ZMO0213 Outer membrane autotransporter barrel domain protein, Zymomonas mobilis

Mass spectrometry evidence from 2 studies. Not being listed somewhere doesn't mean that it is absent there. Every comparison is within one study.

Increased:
minimal vs rich medium, anaerobic, growth phase, in Zymomonas mobilis ZM4 cells grown in minimal medium with glucose vs Zymomonas mobilis ZM4 cells grown in rich medium with glucose: quantified only in MMG anaerobic growth (n=3)
minimal vs rich medium, anaerobic, stationary phase, in Zymomonas mobilis ZM4 cells grown in minimal medium with glucose vs Zymomonas mobilis ZM4 cells grown in rich medium with glucose: quantified only in MMG anaerobic stationary (n=3)
ammonium-limited shift to N2 fixation (2 h) vs ammonium-replete control at 2 h, in anaerobic minimal-medium cultures of Zymomonas mobilis ZM4 grown on glucose: 2.4× (n=2)